== Proteome of wild-type Rhodobacter capsulatus grown phototrophically without added molybdenum (1 to 228 of 686) ==

Wild-type Rhodobacter capsulatus, a purple non-sulfur photosynthetic bacterium, was grown in light in minimal medium with serine as its nitrogen source. Serine does not repress nitrogen fixation. No molybdate was added, a condition under which the bacterium makes both its molybdenum nitrogenase and its iron-only nitrogenase.

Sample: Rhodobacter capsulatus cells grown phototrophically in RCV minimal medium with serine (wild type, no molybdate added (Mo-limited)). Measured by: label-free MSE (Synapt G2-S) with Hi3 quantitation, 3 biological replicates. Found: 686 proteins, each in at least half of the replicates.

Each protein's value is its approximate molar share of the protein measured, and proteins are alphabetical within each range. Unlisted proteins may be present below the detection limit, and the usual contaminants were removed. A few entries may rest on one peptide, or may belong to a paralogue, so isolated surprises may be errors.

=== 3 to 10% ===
• glnA3 glutamine synthetase [[gene=glnA3]]
• tuf1 translation elongation factor Tu [[gene=tuf1]]

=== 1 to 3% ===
• anfH nitrogenase iron protein [[gene=anfH]]
• atpD ATP synthase F1 subunit beta [[gene=atpD]]
• cspD cold shock-like protein CspD [[gene=cspD]]
• cycA1 cytochrome c2 [[gene=cycA1]]
• dctP3 TRAP C4-dicarboxylate transport system permease subunit DctP [[gene=dctP3]]
• glnB2 nitrogen regulatory protein P-II [[gene=glnB2]]
• groS chaperonin GroS [[gene=groS]]
• modA1 molybdenum ABC transporter periplasmic molybdenum-binding protein ModA [[gene=modA1]]
• nifH1 nitrogenase iron protein [[gene=nifH1]]
• potD1 polyamine ABC transporter periplasmic polyamine-binding protein PotD [[gene=potD1]]
• RCAP_rcc00259 porin family protein [[gene=RCAP_rcc00259]]
• RCAP_rcc03261 TOBE domain-containing protein [[gene=RCAP_rcc03261]]
• rplL 50S ribosomal protein L7/L12 [[gene=rplL]]
• rpsP 30S ribosomal protein S16 [[gene=rpsP]]
• tig trigger factor [[gene=tig]]

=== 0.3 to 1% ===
• aldB aldehyde dehydrogenase [[gene=aldB]]
• anfK nitrogenase iron-iron protein subunit beta [[gene=anfK]]
• atpA ATP synthase F1 subunit alpha [[gene=atpA]]
• atpC ATP synthase F1 subunit epsilon [[gene=atpC]]
• atpH ATP synthase F1 subunit delta [[gene=atpH]]
• cspA2 cold shock protein CspA [[gene=cspA2]]
• dctP2 TRAP C4-dicarboxylate transport system permease subunit DctP [[gene=dctP2]]
• degP protease Do [[gene=degP]]
• dnaK chaperone DnaK [[gene=dnaK]]
• efp translation elongation factor P [[gene=efp]]
• fusA1 translation elongation factor G [[gene=fusA1]]
• gap3 glyceraldehyde-3-phosphate dehydrogenase [[gene=gap3]]
• glnB1 nitrogen regulatory protein P-II [[gene=glnB1]]
• groL chaperonin GroL [[gene=groL]]
• hup1 DNA-binding protein HU [[gene=hup1]]
• hvrA trans-acting regulatory protein HvrA [[gene=hvrA]]
• ilvC ketol-acid reductoisomerase [[gene=ilvC]]
• livK1 branched-chain amino acid ABC transporter periplasmic branched-chain amino acid-binding protein LivK [[gene=livK1]]
• mdh malate dehydrogenase [[gene=mdh]]
• metB O-acetylhomoserine aminocarboxypropyltransferase/o-acetylserine sulfhydrylase [[gene=metB]]
• metK methionine adenosyltransferase [[gene=metK]]
• ndk nucleoside diphosphate kinase [[gene=ndk]]
• nifD nitrogenase molybdenum-iron protein subunit alpha [[gene=nifD]]
• nifK nitrogenase molybdenum-iron protein subunit beta [[gene=nifK]]
• petA ubiquinol--cytochrome-c reductase iron-sulfur subunit [[gene=petA]]
• petC ubiquinol--cytochrome-c reductase cytochrome subunit c1 [[gene=petC]]
• pgk phosphoglycerate kinase [[gene=pgk]]
• pnp polyribonucleotide nucleotidyltransferase [[gene=pnp]]
• pstS phosphate ABC transporter periplasmic phosphate-binding protein [[gene=pstS]]
• pucDE light-harvesting protein B-800/850 subunit gamma [[gene=pucDE]]
• puhA photosynthetic reaction center subunit H [[gene=puhA]]
• PYGM Glycogen phosphorylase, muscle form [P00489]
• RCAP_rcc00118 sigma 54 modulation protein/ribosomal protein S30EA [[gene=RCAP_rcc00118]]
• RCAP_rcc00786 basic membrane lipoprotein family [[gene=RCAP_rcc00786]]
• RCAP_rcc01369 ABC transporter periplasmic substrate-binding protein [[gene=RCAP_rcc01369]]
• RCAP_rcc01549 hypothetical protein [[gene=RCAP_rcc01549]]
• RCAP_rcc01869 invasion associated locus B family protein [[gene=RCAP_rcc01869]]
• RCAP_rcc02521 pyrimidine ABC transporter periplasmic pyrimidine-binding protein [[gene=RCAP_rcc02521]]
• RCAP_rcc03232 basic membrane lipoprotein family [[gene=RCAP_rcc03232]]
• rplC 50S ribosomal protein L3 [[gene=rplC]]
• rplI 50S ribosomal protein L9 [[gene=rplI]]
• rplJ 50S ribosomal protein L10 [[gene=rplJ]]
• rplO 50S ribosomal protein L15 [[gene=rplO]]
• rplU 50S ribosomal protein L21 [[gene=rplU]]
• rplW 50S ribosomal protein L23 [[gene=rplW]]
• rplX 50S ribosomal protein L24 [[gene=rplX]]
• rplY 50S ribosomal protein L25 [[gene=rplY]]
• rpoA DNA-directed RNA polymerase subunit alpha [[gene=rpoA]]
• rpsA 30S ribosomal protein S1 [[gene=rpsA]]
• rpsB 30S ribosomal protein S2 [[gene=rpsB]]
• rpsD 30S ribosomal protein S4 [[gene=rpsD]]
• rpsE 30S ribosomal protein S5 [[gene=rpsE]]
• rpsF 30S ribosomal protein S6 [[gene=rpsF]]
• rpsG 30S ribosomal protein S7 [[gene=rpsG]]
• rpsH 30S ribosomal protein S8 [[gene=rpsH]]
• rpsI 30S ribosomal protein S9 [[gene=rpsI]]
• rpsJ 30S ribosomal protein S10 [[gene=rpsJ]]
• rpsL 30S ribosomal protein S12 [[gene=rpsL]]
• rpsO 30S ribosomal protein S15 [[gene=rpsO]]
• sodB superoxide dismutase [[gene=sodB]]
• trxA1 thioredoxin [[gene=trxA1]]
• tsf translation elongation factor Ts [[gene=tsf]]
• urtB urea ABC transporter urea binding protein UrtB [[gene=urtB]]
• xylF xylose ABC transporter xylose-binding protein XylF [[gene=xylF]]

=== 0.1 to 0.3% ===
• accB acetyl-CoA carboxylase biotin carboxyl carrier protein [[gene=accB]]
• acnA aconitate hydratase [[gene=acnA]]
• acsA1 acetate--CoA ligase [[gene=acsA1]]
• adk adenylate kinase [[gene=adk]]
• aglE alpha-glucoside ABC transporter substrate-binding protein [[gene=aglE]]
• ahcY adenosylhomocysteinase [[gene=ahcY]]
• anfD nitrogenase iron-iron protein subunit alpha [[gene=anfD]]
• argG argininosuccinate synthase [[gene=argG]]
• argJ arginine biosynthesis bifunctional protein ArgJ [[gene=argJ]]
• aroF 3-deoxy-7-phosphoheptulonate synthase [[gene=aroF]]
• asd aspartate-semialdehyde dehydrogenase [[gene=asd]]
• atoB2 acetyl-CoA acetyltransferase [[gene=atoB2]]
• atpF ATP synthase F0 subunit B [[gene=atpF]]
• atpG ATP synthase F1 subunit gamma [[gene=atpG]]
• atpX ATP synthase F0 subunit B' [[gene=atpX]]
• bfr bacterioferritin [[gene=bfr]]
• cbbM ribulose bisphosphate carboxylase large subunit [[gene=cbbM]]
• clpP ATP-dependent Clp protease proteolytic subunit ClpP [[gene=clpP]]
• clpX ATP-dependent Clp protease ATP-binding subunit ClpX [[gene=clpX]]
• cycY cytochrome c [[gene=cycY]]
• cysK1 cysteine synthase [[gene=cysK1]]
• cysK2 cysteine synthase [[gene=cysK2]]
• dksA1 DnaK suppressor protein [[gene=dksA1]]
• dnaN DNA polymerase III subunit beta [[gene=dnaN]]
• eno phosphopyruvate hydratase [[gene=eno]]
• etfA electron transfer flavoprotein subunit alpha [[gene=etfA]]
• etfB electron transfer flavoprotein subunit beta [[gene=etfB]]
• fabG 3-oxoacyl-ACP reductase [[gene=fabG]]
• fda fructose-bisphosphate aldolase [[gene=fda]]
• fdxB ferredoxin III [[gene=fdxB]]
• fdxD ferredoxin V [[gene=fdxD]]
• fpr ferredoxin--NADP reductase [[gene=fpr]]
• frr ribosome recycling factor [[gene=frr]]
• fumC fumarate hydratase [[gene=fumC]]
• gltA citrate (Si)-synthase [[gene=gltA]]
• glyA serine hydroxymethyltransferase [[gene=glyA]]
• greA transcription elongation factor GreA [[gene=greA]]
• grpE GrpE protein [[gene=grpE]]
• hemA 5-aminolevulinate synthase [[gene=hemA]]
• hemC hydroxymethylbilane synthase [[gene=hemC]]
• hemN2 oxygen-independent coproporphyrinogen-III oxidase [[gene=hemN2]]
• icd isocitrate dehydrogenase [[gene=icd]]
• ihfA integration host factor subunit alpha [[gene=ihfA]]
• ihfB integration host factor subunit beta [[gene=ihfB]]
• ileS isoleucyl-tRNA synthetase [[gene=ileS]]
• infB translation initiation factor IF [[gene=infB]]
• leuB 3-isopropylmalate dehydrogenase [[gene=leuB]]
• leuD 3-isopropylmalate dehydratase small subunit [[gene=leuD]]
• modA2 molybdate ABC transporter periplasmic molybdate-binding protein ModA [[gene=modA2]]
• mopA molybdenum transport operon repressor MopA [[gene=mopA]]
• nifX nitrogen fixation protein NifX [[gene=nifX]]
• nusA transcription elongation factor NusA [[gene=nusA]]
• pckA phosphoenolpyruvate carboxykinase [[gene=pckA]]
• pdhB pyruvate dehydrogenase complex E1 component pyruvate dehydrogenase (acetyl-transferring) subunit beta [[gene=pdhB]]
• potF polyamine ABC transporter periplasmic polyamine-binding protein PotF [[gene=potF]]
• ppaC inorganic pyrophosphatase [[gene=ppaC]]
• proX1 glycine betaine/L-proline ABC transporter periplasmic glycine betaine/L-proline-binding protein ProX [[gene=proX1]]
• pta phosphate acetyltransferase [[gene=pta]]
• rbsB ribose ABC transporter periplasmic ribose-binding protein [[gene=rbsB]]
• RCAP_rcc00133 hypothetical protein [[gene=RCAP_rcc00133]]
• RCAP_rcc00219 PpiC-type peptidyl-prolyl cis-trans isomerase [[gene=RCAP_rcc00219]]
• RCAP_rcc00240 hypothetical protein [[gene=RCAP_rcc00240]]
• RCAP_rcc00547 glutaredoxin family protein [[gene=RCAP_rcc00547]]
• RCAP_rcc00591 flavin-nucleotide-binding protein [[gene=RCAP_rcc00591]]
• RCAP_rcc00884 hypothetical protein [[gene=RCAP_rcc00884]]
• RCAP_rcc01402 ABC transporter substrate-binding protein [[gene=RCAP_rcc01402]]
• RCAP_rcc01493 hypothetical protein [[gene=RCAP_rcc01493]]
• RCAP_rcc01522 hypothetical protein [[gene=RCAP_rcc01522]]
• RCAP_rcc02110 multicopper oxidase [[gene=RCAP_rcc02110]]
• RCAP_rcc02509 TelA family toxic anion resistance protein [[gene=RCAP_rcc02509]]
• RCAP_rcc02682 cytochrome c' [[gene=RCAP_rcc02682]]
• RCAP_rcc02710 hypothetical protein [[gene=RCAP_rcc02710]]
• RCAP_rcc02795 sterol-binding domain-containing protein [[gene=RCAP_rcc02795]]
• RCAP_rcc03181 hypothetical protein [[gene=RCAP_rcc03181]]
• RCAP_rcc03263 NifT/FixU family protein [[gene=RCAP_rcc03263]]
• RCAP_rcc03277 hypothetical protein [[gene=RCAP_rcc03277]]
• RCAP_rcc03413 peroxiredoxin [[gene=RCAP_rcc03413]]
• RCAP_rcc03510 hypothetical protein [[gene=RCAP_rcc03510]]
• regA1 photosynthetic apparatus regulatory protein RegA [[gene=regA1]]
• rplA 50S ribosomal protein L1 [[gene=rplA]]
• rplB 50S ribosomal protein L2 [[gene=rplB]]
• rplD 50S ribosomal protein L4 [[gene=rplD]]
• rplE 50S ribosomal protein L5 [[gene=rplE]]
• rplF 50S ribosomal protein L6 [[gene=rplF]]
• rplK 50S ribosomal protein L11 [[gene=rplK]]
• rplM 50S ribosomal protein L13 [[gene=rplM]]
• rplN 50S ribosomal protein L14 [[gene=rplN]]
• rplP 50S ribosomal protein L16 [[gene=rplP]]
• rplQ 50S ribosomal protein L17 [[gene=rplQ]]
• rplR 50S ribosomal protein L18 [[gene=rplR]]
• rplS 50S ribosomal protein L19 [[gene=rplS]]
• rplT 50S ribosomal protein L20 [[gene=rplT]]
• rplV 50S ribosomal protein L22 [[gene=rplV]]
• rpmA 50S ribosomal protein L27 [[gene=rpmA]]
• rpmB 50S ribosomal protein L28 [[gene=rpmB]]
• rpmE 50S ribosomal protein L31 [[gene=rpmE]]
• rpoB DNA-directed RNA polymerase subunit beta [[gene=rpoB]]
• rpoC DNA-directed RNA polymerase beta' subunit [[gene=rpoC]]
• rpsC 30S ribosomal protein S3 [[gene=rpsC]]
• rpsK 30S ribosomal protein S11 [[gene=rpsK]]
• rpsM 30S ribosomal protein S13 [[gene=rpsM]]
• rpsQ 30S ribosomal protein S17 [[gene=rpsQ]]
• rpsR 30S ribosomal protein S18 [[gene=rpsR]]
• rpsS 30S ribosomal protein S19 [[gene=rpsS]]
• sat bifunctional sulfate adenylyltransferase/adenylyl-sulfate kinase [[gene=sat]]
• scoB succinyl-CoA:3-ketoacid-CoA transferase subunit B [[gene=scoB]]
• serS seryl-tRNA synthetase [[gene=serS]]
• sufC FeS assembly ATPase SufC [[gene=sufC]]
• talC transaldolase [[gene=talC]]
• tatA Sec-independent protein translocase TatA [[gene=tatA]]
• tkt2 transketolase [[gene=tkt2]]
• tpiA triose-phosphate isomerase [[gene=tpiA]]
• trxA2 thioredoxin [[gene=trxA2]]
• tyrB aromatic-amino-acid aminotransferase [[gene=tyrB]]

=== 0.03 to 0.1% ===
• alaS alanyl-tRNA synthetase [[gene=alaS]]
• aspS aspartyl-tRNA synthetase [[gene=aspS]]
• cobS cobaltochelatase subunit CobS [[gene=cobS]]
• ctpA C-terminal processing peptidase [[gene=ctpA]]
• dctP1 TRAP C4-dicarboxylate transport system permease subunit DctP [[gene=dctP1]]
• fabB 3-oxoacyl-ACP synthase I [[gene=fabB]]
• fdxC ferredoxin IV [[gene=fdxC]]
• galU UTP--glucose-1-phosphate uridylyltransferase [[gene=galU]]
• gap1 glyceraldehyde-3-phosphate dehydrogenase [[gene=gap1]]
• hisJ polar amino acid ABC transporter periplasmic polar amino acid-binding protein HisJ [[gene=hisJ]]
• ilvE1 branched-chain-amino-acid transaminase [[gene=ilvE1]]
• ilvH acetolactate synthase small subunit [[gene=ilvH]]
• leuC 3-isopropylmalate dehydratase large subunit [[gene=leuC]]
• lysC aspartate kinase [[gene=lysC]]
• nuoE NADH-quinone oxidoreductase subunit E [[gene=nuoE]]
• nuoG NADH-quinone oxidoreductase subunit G [[gene=nuoG]]
• ppiA peptidyl-prolyl cis-trans isomerase A [[gene=ppiA]]
• purH bifunctional phosphoribosylaminoimidazolecarboxamide formyltransferase/IMP cyclohydrolase [[gene=purH]]
• purL phosphoribosylformylglycinamidine synthase II [[gene=purL]]
• RCAP_rcc00476 hypothetical protein [[gene=RCAP_rcc00476]]
• RCAP_rcc00747 hypothetical protein [[gene=RCAP_rcc00747]]
• RCAP_rcc01038 hypothetical protein [[gene=RCAP_rcc01038]]
• RCAP_rcc01379 iron-containing alcohol dehydrogenase [[gene=RCAP_rcc01379]]
• RCAP_rcc02490 OmpA family protein [[gene=RCAP_rcc02490]]
• RCAP_rcc02793 helicase domain-containing protein [[gene=RCAP_rcc02793]]
• RCAP_rcc02898 ABC transporter ATP-binding/permease [[gene=RCAP_rcc02898]]
• RCAP_rcc03320 hypothetical protein [[gene=RCAP_rcc03320]]
• ribAB 3_4-dihydroxy-2-butanone 4-phosphate synthase/GTP cyclohydrolase II [[gene=ribAB]]
• rne ribonuclease E [[gene=rne]]
• sdhA succinate dehydrogenase_ flavoprotein subunit [[gene=sdhA]]
• secB protein-export chaperone SecB [[gene=secB]]
• sucC succinyl-CoA synthetase (ADP-forming) subunit beta [[gene=sucC]]
• sucD succinyl-CoA synthetase (ADP-forming) subunit alpha [[gene=sucD]]

The iron proteins of both nitrogenases (NifH1 and AnfH) rank among the most abundant proteins, next to translation factors and chaperones. This fits the large investment in nitrogen fixation under these conditions. Glutamine synthetase, the PII nitrogen regulators and the periplasmic molybdate-binding protein ModA1 are also prominent, as expected for cells that are fixing nitrogen under molybdenum limitation.